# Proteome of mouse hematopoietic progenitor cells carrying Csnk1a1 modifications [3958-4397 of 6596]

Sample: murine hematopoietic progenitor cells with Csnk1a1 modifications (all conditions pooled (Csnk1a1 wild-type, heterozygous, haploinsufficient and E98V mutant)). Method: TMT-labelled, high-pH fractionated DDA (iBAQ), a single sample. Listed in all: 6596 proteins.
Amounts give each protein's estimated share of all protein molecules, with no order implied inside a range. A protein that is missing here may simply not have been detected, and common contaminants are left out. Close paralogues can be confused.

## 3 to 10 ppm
gene,accession
Aak1,Q3UHJ0
Abhd10,Q6PE15
Abhd17b,Q7M759
Abhd6,Q8R2Y0
Actr10,Q9QZB7
Adap1,E9PY16
Adat2,Q6P6J0
Agfg2,Q80WC7
Ago2,Q8CJG0
Agpat4,Q8K4X7
Akap1,O08715
Akr1c13,Q8VC28
Alas1,Q8VC19
Alg8,Q6P8H8
Alkbh8,Q80Y20
Amacr,O09174
Anapc13,Q8R034
Ankrd46,Q8BTZ5
Ankzf1,Q80UU1
Ano10,Q8BH79
Ano6,Q6P9J9
Ap1g2,O88512
Appl1,Q8K3H0
Arfgap1,Q9EPJ9
Arhgef18,Q6P9R4
Arid1b,E9Q4N7
Arid2,E9Q7E2
Arid4a,F8VPQ2
Ark2n,Q8BH50
Armc6,Q8BNU0
Arrdc1,Q99KN1
Ascc3,E9PZJ8
Atf7,Q8R0S1
Atg101,Q9D8Z6
Atp11c,Q9QZW0
Atp6v0a2,P15920
B3galt6,Q91Z92
Bbc3,Q99ML1
Bcl2,P10417
Bcl2l11,O54918
Bcr,Q6PAJ1
Birc6,O88738
Bloc1s3,Q5U5M8
Bnip2,O54940
Braf,P28028
Brat1,Q8C3R1
Brd8,Q8R3B7
Brpf1,B2RRD7
C1galt1,Q9JJ06
Camkk2,Q8C078
Carnmt1,Q80UY1
Cbll1,Q9JIY2
Ccdc127,Q3TC33
Ccdc9,Q8VC31
Ccm2,Q8K2Y9
Ccna2,P51943
Ccnl1,Q52KE7
Ccz1,Q8C1Y8
Cd69,P37217
Cenatac,Q4VA36
Cep131,Q62036
Cep43,Q66JX5
Cgas,Q8C6L5
Champ1,Q8K327
Chd8,Q09XV5
Chdh,Q8BJ64
Chtf18,Q8BIW9
Cks1b,P61025
Clasp2,Q8BRT1
Clec2d,Q91V08
Clp1,Q99LI9
Clptm1l,Q8BXA5
Coa8,Q9CQW7
Cog2,Q921L5
Cog3,Q8CI04
Cog7,Q3UM29
Cops7b,Q8BV13
Coq7,P97478
Cpd,O89001
Cryl1,Q99KP3
Ctu2,Q3U308
Cwc27,Q3TKY6
Cyth4,Q80YW0
Dbr1,Q923B1
Dctn5,Q9QZB9
Ddrgk1,Q80WW9
Ddx50,Q99MJ9
Dhx29,Q6PGC1
Dhx8,A2A4P0
Dip2b,Q3UH60
Dipk2a,Q3USZ8
Dis3l2,Q8CI75
Dpcd,Q8BPA8
Dph2,Q9CR25
Dsn1,Q9CYC5
Ears2,Q9CXJ1
Edem3,Q2HXL6
Efr3a,Q8BG67
Egln1,Q91YE3
Ei24,Q61070
Eif4enif1,Q9EST3
Eipr1,Q8K0G5
Elmod2,Q8BGF6
Ensa,P60840
Ep300,B2RWS6
Epm2aip1,Q8VEH5
Epn1,Q80VP1
Eps15,P42567
Eral1,Q9CZU4
Ern1,Q9EQY0
Exosc9,Q9JHI7
Fam111a,Q9D2L9
Fam133b,Q9CVI2
Fam98c,E9PYD1
Fbxo22,Q78JE5
Fbxo3,Q9DC63
Fdx1,P46656
Fgd2,Q8BY35
Fhit,O89106
Fignl1,Q8BPY9
Flad1,Q8R123
Flot1,O08917
Fn1,P11276
Fndc3b,Q6NWW9
Foxp4,Q9DBY0
Fra10ac1,Q8BP78
Fxyd5,P97808
Gatb,Q99JT1
Gcdh,Q60759
Gclc,P97494
Gde1,Q9JL56
Ggta1,P23336
Gid4,Q9CPY6
Gins2,Q9D600
Gipc1,Q9Z0G0
Glipr1,Q9CWG1
Glipr2,Q9CYL5
Gnptg,Q6S5C2
Gpalpp1,Q69ZC8
Gpat4,Q8K2C8
Gpsm1,Q6IR34
Gpx3,P46412
Gramd4,Q8CB44
Gripap1,Q8VD04
Gss,P51855
Gtf2h3,Q8VD76
Gtf3c2,Q8BL74
H2-Ob,A0A494BB12
Haao,Q78JT3
Haus7,Q8BKT8
Hdhd2,Q3UGR5
Hdhd3,Q9CYW4
Hectd3,Q3U487
Hgf,Q08048
Hira,Q61666
Hoxa7,P02830
Hoxb8/Hoxc8,P09632
Hpgds,Q9JHF7
Hs2st1,Q8R3H7
Ifngr1,P15261
Ikbip,Q9DBZ1
Ikbkb,O88351
Il3ra,P26952
Ing1,Q9QXV3
Irak3,Q8K4B2
Irf2,P23906
Itpr3,P70227
Itprid2,Q922B9
Jak1,P52332
Jmjd6,Q9ERI5
Kansl2,Q8BQR4
Kdm2a,P59997
Kdm3a,Q6PCM1
Kdm4a,Q8BW72
Kdm4b,Q91VY5
Kdm5c,P41230
Keap1,Q9Z2X8
Khnyn,Q80U38
Kiaa2013,Q91X21
Kif20a,P97329
Kif3a,P28741
Kin,Q8K339
Kri1,Q8VDQ9
Ldlr,P35951
Leng8,Q8CBY3
Leo1,Q5XJE5
Lhfpl2,Q8BGA2
Lmbrd1,Q8K0B2
Lonp2,Q9DBN5
Lrch1,P62046
Lrrc58,Q3UGP9
Ltn1,Q6A009
Man1a2,P39098
Map3k7,Q62073
Mapk9,Q9WTU6
Marf1,Q8BJ34
Mars2,Q499X9
Mbtd1,Q6P5G3
Med15,Q924H2
Med17,Q8VCD5
Med21,Q9CQ39
Med24,Q99K74
Med30,Q9CQI9
Med6,Q921D4
Med7,Q9CZB6
Mfn1,Q811U4
Mfn2,Q80U63
Mier3,Q3UHF3
Milr1,Q3TB92
Mios,Q8VE19
Mis12,Q9CY25
Mkrn2,Q9ERV1
Mlf2,Q99KX1
Mllt1,Q9ERL0
Mmp14,P53690
Mocs3,A2BDX3
Mtg1,Q8R2R6
Mto1,Q923Z3
Myo9b,Q9QY06
Mzt1,Q8BUR9
Nabp2/Nabp1,Q8R2Y9
Nat2,P50295
Ncbp2as2,A0A0J9YTR2
Ncbp3,Q8BZR9
Ncor1,Q60974
Ndufaf5,A2APY7
Nfkb1,P25799
Nfyc,P70353
Niban1,Q3UW53
Nkiras2,Q9CR56
Nom1,Q3UFM5
Nr3c1,P06537
Nsrp1,Q5NCR9
Nsun5,Q8K4F6
Nt5dc1,Q8C5P5
Nt5dc3,Q3UHB1
Nudt4,Q8R2U6
Nxn,P97346
Optn,Q8K3K8
Orc1,Q9Z1N2
Orc6,Q9WUJ8
Oxld1,Q9CR10
Oxr1,Q4KMM3
Pafah1b3,Q61205
Parp9,Q8CAS9
Pars2,Q8CFI5
Parvb,Q9ES46
Pcgf2,P23798
Pcnt,P48725
Pde4d,Q01063
Pdlim1,O70400
Pdlim2,Q8R1G6
Pex16,Q91XC9
Pex5,O09012
Pggt1b,Q8BUY9
Pgm3,Q9CYR6
Phf14,Q9D4H9
Phf3,B2RQG2
Phka1,P18826
Phkb,Q7TSH2
Phkg2,Q9DB30
Pi4k2a,Q2TBE6
Pigu,Q8K358
Pik3cd,O35904
Pik3cg,Q9JHG7
Pik3r4,Q8VD65
Pinx1,Q9CZX5
Pkn2,Q8BWW9
Pld4,Q8BG07
Pnpla2,Q8BJ56
Pnpla6,Q3TRM4
Pnpla7,A2AJ88
Pogz,Q8BZH4
Polb,Q8K409
Polr3a,B2RXC6
Polr3c,Q9D483
Pom121,Q8K3Z9
Pou2f1,P25425
Ppip5k2,Q6ZQB6
Ppp2r5c,Q60996
Prmt7,Q922X9
Prorp,Q8JZY4
Prrc2a,Q7TSC1
Psd4,Q8BLR5
Psme4,Q5SSW2
Ptges2,Q8BWM0
Ptpn12,P35831
Ptpn18,Q61152
Ptpra,P18052
Q3TQI7,Q3TQI7
Q8C5K5,Q8C5K5
Q8R3Y5,Q8R3Y5
Qtrt1,Q9JMA2
Qtrt2,B8ZXI1
Rab11fip1,Q9D620
Rabif,Q91X96
Rabl6,Q5U3K5
Ranbp10,Q6VN19
Rbl1,Q64701
Rbm12b2/Rbm12b1,Q66JV4
Rbm34,Q8C5L7
Rbm45,Q8BHN5
Rbmx2,Q8R0F5
Rdh13,Q8CEE7
Reep3,Q99KK1
Rgs19,Q9CX84
Rilp,Q5ND29
Rilpl2,Q99LE1
Riok1,Q922Q2
Rnasel,Q05921
Rnaset2b/Rnaset2a,C0HKG6
Rnf113a2,Q14B01
Rnf149,Q3U2C5
Rnf185,Q91YT2
Rnf214,Q8BFU3
Rnf5,O35445
Rngtt,O55236
Rpp40,Q8R1F9
Rps6kb1,Q8BSK8
Rpusd2,Q149F1
Rsrc1,Q9DBU6
Rsrc2,A2RTL5
Runx1,Q03347
Saal1,Q9D2C2
Samd1,D3YXK1
Sap130,Q8BIH0
Sapcd2,Q9D818
Sbf1,Q6ZPE2
Scfd2,Q8BTY8
Selenok,Q9JLJ1
Selenoo,Q9DBC0
Sft2d3,Q9CSV6
Shq1,Q7TMX5
Sil1,Q9EPK6
Sipa1,P46062
Sirt3,Q8R104
Skp2,Q9Z0Z3
Slc16a10,Q3U9N9
Slc25a45,Q8CFJ7
Slc25a51,Q5HZI9
Slc28a2/Slc28a1,O88627
Slc4a1ap,E9PX68
Slc4a7,Q8BTY2
Slmap,Q3URD3
Smyd2,Q8R5A0
Smyd3,Q9CWR2
Smyd5,Q3TYX3
Snip1,Q8BIZ6
Snx15,Q91WE1
Spag9,Q58A65
Spc24,Q9D083
Srfbp1,Q9CZ91
Stam2,O88811
Stk38l,Q7TSE6
Stx18,Q8VDS8
Sugp1,Q8CH02
Syap1,Q9D5V6
Taf6l,Q8R2K4
Tapt1,Q4VBD2
Tbc1d10b,Q8BHL3
Tcf12,Q61286
Tcf4,Q60722
Tdrd3,Q91W18
Tent2,Q91YI6
Terf2ip,Q91VL8
Tfap4,Q9JIZ5
Thada,A8C756
Tk1,P04184
Tlk2,O55047
Tmbim1,Q8BJZ3
Tmem106b,Q80X71
Tmem115,Q9WUH1
Tmem223,Q9CQE2
Tmem9b,Q9JJR8
Topbp1,Q6ZQF0
Tor1a,Q9ER39
Tpcn1,Q9EQJ0
Tpx2,A2APB8
Traf6,P70196
Trappc11,B2RXC1
Trappc12,Q8K2L8
Trappc13,Q3TIR1
Trappc4,Q9ES56
Trim12c,D3Z3L3
Trim33,Q99PP7
Trmt1,Q3TX08
Tsen34,Q8BMZ5
Tshz1,Q5DTH5
Ttc7a,Q8BGB2
Tut4,B2RX14
Tvp23b,Q9D8T4
Uap1,Q91YN5
Uba5,Q8VE47
Uba7,Q9DBK7
Ube2j1,Q9JJZ4
Ube3c,Q80U95
Ubl3,Q9Z2M6
Ubr2,Q6WKZ8
Uck1,P52623
Uckl1,Q91YL3
Ugdh,O70475
Usp11,Q99K46
Usp19,Q3UJD6
Usp48,Q3V0C5
Uvrag,Q8K245
Uxs1,Q91XL3
Vcf1,A2A6P4
Vpreb1b/Vpreb1a,P13373
Vps18,Q8R307
Vps33a,Q9D2N9
Vps39,Q8R5L3
Vps41,Q5KU39
Vps72,Q62481
Vrk2,Q8BN21
Wac,Q924H7
Washc1,Q8VDD8
Wdr37,Q8CBE3
Wdr45,Q91VM3
Wdr55,Q9CX97
Ybey,Q8CAV0
Yju2,Q9D6J3
Zc3h14,Q8BJ05
Zc3h4,Q6ZPZ3
Zcchc17,Q9ESX4
Zdhhc6,Q9CPV7
Zeb2,Q9R0G7
Zfp1001,A0A571BEN2
Zfp871,G5E905
Zfp960,L7N267
Zfpl1,Q9DB43
Zmiz1,Q6P1E1
Zmym2,Q9CU65
Znf148,Q61624
Znf280c,Q6P3Y5
Znf280d,Q68FE8
Znf330,Q922H9
Znf598,Q80YR4
Znf703,P0CL69
Znf800,Q0VEE6
Zyx,Q62523